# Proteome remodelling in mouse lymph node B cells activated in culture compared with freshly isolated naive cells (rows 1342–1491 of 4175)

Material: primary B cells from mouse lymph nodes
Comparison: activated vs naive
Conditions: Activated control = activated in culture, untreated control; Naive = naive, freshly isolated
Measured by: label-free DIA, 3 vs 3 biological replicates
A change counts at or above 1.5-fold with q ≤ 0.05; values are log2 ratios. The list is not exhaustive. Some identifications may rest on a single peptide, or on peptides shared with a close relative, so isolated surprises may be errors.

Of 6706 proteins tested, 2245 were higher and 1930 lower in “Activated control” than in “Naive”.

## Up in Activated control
Commd8: +2.0, 3/3 agree; Spty2d1: +2.0, 3/3 agree; Uqcc1: +2.0, 3/3 agree; Bcl2l11: +2.0, 3/3 agree; Snrpf: +2.0, 3/3 agree; Nol8: +2.0, 3/3 agree; Rpl10a: +2.0, 3/3 agree; Zbed5: +2.0, 3/3 agree; Coq4: +2.0, 3/3 agree; Eef1g: +2.0, 3/3 agree; Rps28: +2.0, 3/3 agree; Pus7: +2.0, 3/3 agree; Ubap2: +2.0, 3/3 agree; Selenok: +2.0, 2/2 agree; Eapp: +2.0, 3/3 agree; Mrps18a: +2.0, 3/3 agree; Rps3: +2.0, 3/3 agree; Col4a5: +2.0, 2/2 agree; Gla: +2.0, 3/3 agree; Mcm6: +2.0, 3/3 agree; Tmem50b: +2.0, 3/3 agree; Fahd1: +2.0, 3/3 agree; Rpl23a: +2.0, 3/3 agree; Casp8ap2: +2.0, 3/3 agree; Wdr3: +2.0, 3/3 agree; Slx9: +2.0, 3/3 agree; Pcna: +2.0, 3/3 agree.
Lnpk: +2.0, 3/3 agree; Zc3h12c: +2.0, 3/3 agree; Psat1: +2.0, 3/3 agree; Asb6: +2.0, 3/3 agree; Amfr: +2.0, 3/3 agree; Aebp2: +2.0, 3/3 agree; L3mbtl2: +2.0, 3/3 agree; Mrpl50: +2.0, 3/3 agree; Nsd1: +2.0, 3/3 agree; Ppid: +2.0, 3/3 agree; Baiap2: +2.0, 3/3 agree; Nsa2: +2.0, 3/3 agree; Irf4: +2.0, 3/3 agree; Ptpn18: +2.0, 3/3 agree; Q9CX25 (Uncharacterized protein C10orf143 homolog): +2.0, 3/3 agree; Hirip3: +2.0, 3/3 agree; Pes1: +2.0, 3/3 agree; Sdc4: +2.0, 3/3 agree; Ubl7: +2.0, 3/3 agree; Znf511: +2.0, 3/3 agree; Ddx27: +2.0, 3/3 agree; Man1a2: +2.0, 3/3 agree; Rpf2: +2.0, 3/3 agree.

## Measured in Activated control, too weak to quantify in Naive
Slc16a6: 3/3 replicates; Tmem208: 3/3 replicates; Mettl21A: 3/3 replicates; Trak2: 3/3 replicates; Slc37a2: 3/3 replicates; Blzf1: 3/3 replicates; Slc25a44: 3/3 replicates; Tusc2: 3/3 replicates; Hemk1: 3/3 replicates; Sipa1l3: 3/3 replicates; Slc39a1: 3/3 replicates; Vezt: 3/3 replicates; Endov: 3/3 replicates; Cxcr4: 3/3 replicates; Fbxo21: 3/3 replicates; Aplp2: 3/3 replicates; Maco1: 3/3 replicates; Col2a1: 3/3 replicates; Pcgf1: 3/3 replicates; Ccdc28b: 3/3 replicates; Abhd2: 3/3 replicates; Tbc1d31: 3/3 replicates; Kif22: 3/3 replicates; Lcor: 3/3 replicates.
Zfp58: 3/3 replicates; Cenpk: 3/3 replicates; Igfbp6: 3/3 replicates; Tmem129: 3/3 replicates; Pigq: 3/3 replicates; Plod3: 3/3 replicates; Ier5: 3/3 replicates; Dcaf4: 3/3 replicates; Rtel1: 3/3 replicates; Acyp2: 3/3 replicates; Ndfip2: 3/3 replicates; Ankrd39: 3/3 replicates; Golm2: 3/3 replicates; Qser1: 3/3 replicates; Znf568: 3/3 replicates; Rnf5: 3/3 replicates; Gtf3a: 3/3 replicates; Umad1: 3/3 replicates; Tmem176b: 3/3 replicates; Tspan2: 3/3 replicates; Tspyl2: 3/3 replicates; Snapc5: 3/3 replicates; Rlig1: 3/3 replicates; Snapc3: 3/3 replicates.
Inhca: 3/3 replicates; Cd151: 3/3 replicates.

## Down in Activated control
Cenpv: -1.8, 3/3 agree; Map4k2: -1.8, 3/3 agree; Haao: -1.8, 3/3 agree; H1-1: -1.8, 3/3 agree; Abraxas2: -1.8, 3/3 agree; Ap5m1: -1.8, 3/3 agree; Hdhd2: -1.8, 3/3 agree; Ap5b1: -1.8, 3/3 agree; Mecr: -1.8, 3/3 agree; F2: -1.8, 3/3 agree; Cblb: -1.8, 3/3 agree; H3-5: -1.8, 3/3 agree; Akap13: -1.8, 3/3 agree; Mapk12: -1.8, 3/3 agree; Ago1: -1.8, 3/3 agree; Pfkfb4: -1.8, 3/3 agree; Tpcn1: -1.8, 2/2 agree; Pde2a: -1.8, 3/3 agree; Nit1: -1.8, 3/3 agree; Armh3: -1.8, 3/3 agree; Sephs2: -1.8, 3/3 agree; Alg1: -1.8, 3/3 agree; L3mbtl3: -1.8, 2/2 agree; Cdk19: -1.8, 3/3 agree; Ino80: -1.8, 3/3 agree; Cpt1a: -1.8, 3/3 agree; Stx12: -1.8, 3/3 agree; Zfyve1: -1.8, 3/3 agree; Trim14: -1.8, 3/3 agree.
Sigirr: -1.8, 3/3 agree; Pml: -1.8, 3/3 agree; Rbbp9: -1.8, 3/3 agree; Vrk3: -1.8, 3/3 agree; Ppp1r21: -1.8, 3/3 agree; Neil1: -1.8, 3/3 agree; Luc7l3: -1.8, 3/3 agree; Cyth1: -1.7, 3/3 agree; Hexa: -1.7, 3/3 agree; Mterf2: -1.7, 3/3 agree; Klhl36: -1.7, 2/2 agree; Gga2: -1.7, 3/3 agree; Dguok: -1.7, 3/3 agree; Hsd17b11: -1.7, 3/3 agree; Prr14: -1.7, 3/3 agree; Znf574: -1.7, 3/3 agree; Mccc2: -1.7, 3/3 agree; Kcmf1: -1.7, 3/3 agree; Dcaf11: -1.7, 3/3 agree; Ano6: -1.7, 3/3 agree; Hadh: -1.7, 3/3 agree.